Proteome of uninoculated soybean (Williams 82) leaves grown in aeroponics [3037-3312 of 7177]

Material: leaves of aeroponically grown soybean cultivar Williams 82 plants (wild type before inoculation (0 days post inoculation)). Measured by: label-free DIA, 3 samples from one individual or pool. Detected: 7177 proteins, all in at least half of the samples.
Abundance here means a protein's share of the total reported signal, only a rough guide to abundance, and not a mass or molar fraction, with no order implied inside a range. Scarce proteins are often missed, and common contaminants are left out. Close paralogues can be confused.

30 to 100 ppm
A0A0R0F3S5 (Ribosomal protein); A0A0R0FY60 (RRM domain-containing protein); A0A0R0G729 (SSD domain-containing protein); A0A0R0GVB5 (CMP/dCMP-type deaminase domain-containing protein); A0A0R0GX77 (UspA domain-containing protein); A0A0R0GZP2 (Uncharacterized protein); A0A0R0H303 (V-type proton ATPase subunit a); A0A0R0H385 (Serine/threonine-protein phosphatase); A0A0R0H4D9 (Uncharacterized protein); A0A0R0H5D7 (Phosphofructokinase domain-containing protein); A0A0R0HTK4 (Threonylcarbamoyl-AMP synthase); A0A0R0ILH6 (Uncharacterized protein).
A0A0R0IMS0 (PABS domain-containing protein); A0A0R0IMY2 (Nucleoprotein TPR/MLP1 domain-containing protein); A0A0R0INE4 (C3HC-type domain-containing protein); A0A0R0IQX1 (AAA+ ATPase domain-containing protein); A0A0R0IYJ9 (Clu domain-containing protein); A0A0R0J1S6 (DEK-C domain-containing protein); A0A0R0J993 (BioF2-like acetyltransferase domain-containing protein); A0A0R0JYR0 (THIF-type NAD/FAD binding fold domain-containing protein); A0A0R0K4Z5 (argininosuccinate synthase); A0A0R0KDR8 (Protein-ribulosamine 3-kinase, chloroplastic); A0A0R0KPF3 (HTH La-type RNA-binding domain-containing protein); A0A0R0L390 (superoxide dismutase).
A0A0R0L7X0 (Plastid lipid-associated protein/fibrillin conserved domain-containing protein); A0A0R0LDW8 (NAD-dependent epimerase/dehydratase domain-containing protein); A0A0R4J2J8 (Methyltransferase); Ahas3 (Acetolactate synthase); C6SZU4 (AP complex subunit sigma); C6T0K2 (Protein DCL, chloroplastic); C6T1B0 (2Fe-2S ferredoxin-type domain-containing protein); C6T399 (Trafficking protein particle complex subunit); C6T5B2 (Large ribosomal subunit protein uL23 N-terminal domain-containing protein); C6TBQ1 (NIF system FeS cluster assembly NifU C-terminal domain-containing protein); C6TFC1 (Non-specific lipid-transfer protein); C6THQ5 (Large ribosomal subunit protein bL28c).
C6TNX5 (NECAP PHear domain-containing protein); GLYMA_01G106200 (UspA domain-containing protein); GLYMA_02G134000 (Alpha/beta hydrolase fold-3 domain-containing protein); GLYMA_03G031900 (FACT complex subunit SSRP1); GLYMA_03G062800 (CBM20 domain-containing protein); GLYMA_03G129700 (Cystathionine beta-lyase); GLYMA_03G235800 (ATP-dependent Clp protease proteolytic subunit); GLYMA_03G244700 (Proteasome subunit beta); GLYMA_04G080700 (Aspartate aminotransferase); GLYMA_05G020300 (Mitochondrial import receptor subunit TOM5 homolog); GLYMA_05G027300 (Uncharacterized protein); GLYMA_05G157800 (Uncharacterized protein).
GLYMA_06G061200 (Phytocyanin domain-containing protein); GLYMA_06G080100 (Uncharacterized protein); GLYMA_06G199000 (Uncharacterized protein); GLYMA_07G041100 (Exocyst subunit Exo70 family protein); GLYMA_07G150400 (Uncharacterized protein); GLYMA_07G211000 (Alpha/beta hydrolase fold-3 domain-containing protein); GLYMA_08G011400 (THIF-type NAD/FAD binding fold domain-containing protein); GLYMA_08G111000 (Beta-galactosidase); GLYMA_08G200000 (Acid phosphatase); GLYMA_08G356000 (DNA/RNA-binding protein Alba-like domain-containing protein); GLYMA_09G186400 (Uncharacterized protein); GLYMA_10G016200 (fumarate hydratase).
GLYMA_10G035300 (HR-like lesion-inducer); GLYMA_10G037300 (SMC hinge domain-containing protein); GLYMA_10G150300 (Uncharacterized protein); GLYMA_10G254300 (Cysteine-rich receptor-like protein kinase 29); GLYMA_11G081000 (MsrB domain-containing protein); GLYMA_11G082300 (Rhodanese domain-containing protein); GLYMA_11G141200 (UDP-glucuronate decarboxylase); GLYMA_12G010000 (Ubiquitin-like modifier-activating enzyme ATG7); GLYMA_13G060400 (non-specific serine/threonine protein kinase); GLYMA_13G072300 (Uncharacterized protein); GLYMA_13G229200 (TOG domain-containing protein); GLYMA_13G248100 (Ubiquitin thioesterase).
GLYMA_13G336100 (Outer envelope pore protein 16, chloroplastic); GLYMA_14G026400 (Citrate synthase); GLYMA_15G088000 (Heat shock 70 kDa protein); GLYMA_15G131300 (Stress up-regulated Nod 19 protein); GLYMA_15G234300 (Peptidase A1 domain-containing protein); GLYMA_16G032900 (Mitogen-activated protein kinase); GLYMA_16G101200 (GRAM domain-containing protein); GLYMA_16G119200 (chitinase); GLYMA_17G087500 (SOUL heme-binding protein); GLYMA_17G109500 (Uncharacterized protein); GLYMA_17G186800 (valine--tRNA ligase); GLYMA_18G005800 (Bifunctional inhibitor/plant lipid transfer protein/seed storage helical domain-containing protein).
GLYMA_18G196000 (acetyl-CoA carboxytransferase); GLYMA_19G012900 (HMA domain-containing protein); GLYMA_19G182000 (Orn/DAP/Arg decarboxylase 2 N-terminal domain-containing protein); GLYMA_19G248600 (EF-hand domain-containing protein); GLYMA_20G117100 (glutamine--tRNA ligase); GLYMA_20G163100 (Ornithine cyclodeaminase); HB1 (Anaerobic nitrite reductase Hb1); I1J4J4 (Fe2OG dioxygenase domain-containing protein); I1JCB1 (Isopropylmalate dehydrogenase-like domain-containing protein); I1K9I0 (ATP-dependent 6-phosphofructokinase); I1KA77 (YbaK/aminoacyl-tRNA synthetase-associated domain-containing protein); I1KB42 (SAM domain-containing protein).
I1KGR4 (protein-serine/threonine phosphatase); I1KLQ4 (GB1/RHD3-type G domain-containing protein); I1KN08 (WDR5-like beta-propeller domain-containing protein); I1KRS9 (Transmembrane protein 214-A); I1KTU7 (RNA helicase); I1L655 (Vacuolar proton pump subunit B); I1L6A0 (W2 domain-containing protein); I1LF04 (Vesicle-associated membrane protein 727); I1LJ18 (HECT-type E3 ubiquitin transferase); I1M296 (CTLH domain-containing protein); I1M375 (Proton pump-interactor 1); I1M508 (RRM domain-containing protein).
I1MCM6 (Beta'-coat protein); I1MJD2 (Cysteine synthase); I1N1Z9 (G3BP-like protein); I1NBY4 (PDZ domain-containing protein); K7KZL2 (COP1-interacting protein 7); K7MEU2 (Clu domain-containing protein); LOC100301884 (Starch synthase IIa-2); LOC100305539 (DNA/RNA-binding protein Alba-like domain-containing protein); LOC100305867 (Bet v I/Major latex protein domain-containing protein); LOC100306003 (Stress-response A/B barrel domain-containing protein); LOC100499808 (Uncharacterized protein); LOC100499923 (Uncharacterized protein).
LOC100500032 (ATP synthase subunit d, mitochondrial); LOC100527109 (Uncharacterized protein); LOC100527135 (MPN domain-containing protein); LOC100527197 (UspA domain-containing protein); LOC100527672 (MICOS complex subunit MIC10); LOC100527917 (Outer envelope pore protein 21, chloroplastic); LOC100775852 (WD40 repeat-containing protein SMU1); LOC100776009 (Mce/MlaD domain-containing protein); LOC100776362 (RRM domain-containing protein); LOC100777051 (SH3 domain-containing protein); LOC100777108 (RRM domain-containing protein); LOC100777248 (Prohibitin).
LOC100777293 (Uncharacterized protein); LOC100777836 (ABC-type xenobiotic transporter); LOC100777838 (Uncharacterized protein); LOC100777895 (Protein LOW PSII ACCUMULATION 2, chloroplastic); LOC100778174 (MPN domain-containing protein); LOC100778198 (Nucleosome assembly protein); LOC100778257 (2-hydroxyacyl-CoA lyase); LOC100778387 (SET domain-containing protein); LOC100778473 (Glutathione synthetase); LOC100778528 (BolA-like protein); LOC100778644 (Uncharacterized protein); LOC100779771 (Myb-like domain-containing protein).
LOC100780134 (ACT domain-containing protein); LOC100781100 (Serine-threonine kinase receptor-associated protein); LOC100781232 (leucine--tRNA ligase); LOC100781382 (DUF3456 domain-containing protein); LOC100781496 (J domain-containing protein); LOC100781583 (Protein kinase domain-containing protein); LOC100781618 (anthranilate synthase); LOC100783002 (S1 motif domain-containing protein); LOC100783409 (U2A'/phosphoprotein 32 family A C-terminal domain-containing protein); LOC100783456 (Conserved oligomeric Golgi complex subunit 1); LOC100784292 (Peptide deformylase); LOC100784341 (WPP domain-interacting tail-anchored protein 2).
LOC100784513 (5'-deoxynucleotidase); LOC100785245 (FACT complex subunit); LOC100785260 (Coatomer subunit delta); LOC100785768 (Calcium-transporting ATPase); LOC100786393 (diaminohydroxyphosphoribosylaminopyrimidine deaminase); LOC100786707 (CRAL-TRIO domain-containing protein); LOC100787543 (Uncharacterized protein); LOC100788013 (proline--tRNA ligase); LOC100788069 (Methyltransferase); LOC100788308 (Starch synthase, chloroplastic/amyloplastic); LOC100789268 (3-phosphoshikimate 1-carboxyvinyltransferase); LOC100789403 (DUF7798 domain-containing protein).
LOC100789468 (Inositol-1,4,5-trisphosphate 5-phosphatase); LOC100789981 (CYTH domain-containing protein); LOC100790443 (Calcium-dependent protein kinase SK5); LOC100790466 (VHS domain-containing protein); LOC100790745 (Calcium-dependent protein kinase); LOC100791298 (glutamate--tRNA ligase); LOC100791472 (Signal recognition particle subunit SRP72); LOC100791919 (amidophosphoribosyltransferase); LOC100792301 (SIS domain-containing protein); LOC100792337 (Protein CutA, chloroplastic); LOC100792632 (CBBY-like protein); LOC100793028 (Chorismate mutase).
LOC100794023 (UVR domain-containing protein); LOC100794411 (peptidylprolyl isomerase); LOC100794495 (Uncharacterized protein); LOC100794734 (phosphoglycerate mutase (2,3-diphosphoglycerate-independent)); LOC100794849 (Phospholipase D); LOC100794878 (Dynamin-related protein 1E); LOC100795299 (Short-chain dehydrogenase TIC 32, chloroplastic); LOC100795989 (Protein LURP-one-related 15); LOC100795994 (H15 domain-containing protein); LOC100796192 (Dolichyl-diphosphooligosaccharide--protein glycosyltransferase subunit 1); LOC100796239 (MBD domain-containing protein); LOC100796758 (NADH:flavin oxidoreductase/NADH oxidase N-terminal domain-containing protein).
LOC100797278 (Dynamin-type G domain-containing protein); LOC100798975 (Aldose 1-epimerase); LOC100798986 (Metallo-beta-lactamase domain-containing protein); LOC100799161 (PPPDE domain-containing protein); LOC100799779 (26S proteasome non-ATPase regulatory subunit 2 homolog); LOC100800731 (Pentacotripeptide-repeat region of PRORP domain-containing protein); LOC100800909 (ENTH domain-containing protein); LOC100801690 (PRA1 family protein); LOC100801743 (4-hydroxy-3-methylbut-2-en-1-yl diphosphate synthase); LOC100802045 (Sucrose synthase); LOC100802879 (threonine--tRNA ligase); LOC100803099 (La protein 1).
LOC100803191 (ACT domain-containing protein ACR); LOC100803217 (Uncharacterized protein); LOC100803221 (Dienelactone hydrolase domain-containing protein); LOC100803308 (Aminoacyl-transfer RNA synthetases class-II family profile domain-containing protein); LOC100803319 (SET domain-containing protein); LOC100803631 (Protein kinase domain-containing protein); LOC100803728 (V-type proton ATPase subunit C); LOC100803974 (AB hydrolase-1 domain-containing protein); LOC100804290 (Alpha-galactosidase); LOC100804322 (NAD(P)-binding domain-containing protein); LOC100804350 (Peroxidase); LOC100804788 (Myb-like domain-containing protein).
LOC100805072 (Coatomer subunit alpha); LOC100805249 (phenylalanine--tRNA ligase); LOC100805443 (Uncharacterized protein); LOC100805630 (Pathogen-related protein-like); LOC100805822 (RRM domain-containing protein); LOC100806355 (Uncharacterized protein); LOC100808233 (Rieske domain-containing protein); LOC100808340 (MINDY deubiquitinase domain-containing protein); LOC100808591 (Transcription elongation factor spt6); LOC100808597 (Serine/threonine-protein phosphatase); LOC100808698 (Survival protein SurE-like phosphatase/nucleotidase domain-containing protein); LOC100808837 (NEDD8-activating enzyme E1 catalytic subunit).
LOC100808899 (Pterin-binding domain-containing protein); LOC100809828 (Stromal processing peptidase, chloroplastic); LOC100809851 (tRNA-binding domain-containing protein); LOC100810895 (lycopene beta-cyclase); LOC100811095 (NAD-dependent epimerase/dehydratase domain-containing protein); LOC100811204 (Peroxidase); LOC100811435 (Serine aminopeptidase S33 domain-containing protein); LOC100811514 (Aspartate aminotransferase); LOC100811548 (Uncharacterized protein); LOC100811738 (MIF4G domain-containing protein); LOC100811755 (Glutamine cyclotransferase); LOC100811857 (Major facilitator superfamily (MFS) profile domain-containing protein).
LOC100812665 (RRM domain-containing protein); LOC100812955 (Prolyl endopeptidase); LOC100813160 (3-hydroxyisobutyryl-CoA hydrolase); LOC100813580 (Transcription factor CBF/NF-Y/archaeal histone domain-containing protein); LOC100814486 (Phospholipase D); LOC100814809 (Peptidase metallopeptidase domain-containing protein); LOC100815483 (GPN-loop GTPase 3); LOC100815729 (MI domain-containing protein); LOC100816200 (TATA-binding protein interacting (TIP20) domain-containing protein); LOC100816578 (Long-chain-fatty-acid--CoA ligase); LOC100816731 (AAA+ ATPase domain-containing protein); LOC100816879 (monodehydroascorbate reductase (NADH)).
LOC100817200 (Alpha-dioxygenase 1); LOC100817383 (N-acyl-aliphatic-L-amino acid amidohydrolase); LOC100817491 (Uncharacterized protein); LOC100817797 (Alpha/beta hydrolase fold-3 domain-containing protein); LOC100818229 (RCC1-like domain-containing protein); LOC100818258 (Subtilisin-like protease); LOC100818678 (Uncharacterized protein); LOC100818955 (Protein kinase domain-containing protein); LOC100819216 (Uncharacterized protein); LOC100819369 (RuBisCO large subunit-binding protein subunit beta, chloroplastic); LOC100819985 (Alpha-L-fucosidase); LOC100820194 (Uncharacterized protein).
LOC100820237 (Uncharacterized protein); LOC100820246 (Cytosolic Fe-S cluster assembly factor NBP35); LOC106796332 (Peroxidase); LOC106796585 (Uncharacterized protein); LOC547630 (Adenosine 5'-phosphosulfate reductase); msg (Major latex protein homolog); PDH1 (Prephenate dehydrogenase 1); PDIL-3b (Protein disulfide isomerase L-3b); rpoC2 (DNA-directed RNA polymerase subunit beta''); sra2 (Small GTP-binding protein); TFIIB1 (Transcription initiation factor IIB); WBb98N11.11 (WBb98N11.11 protein).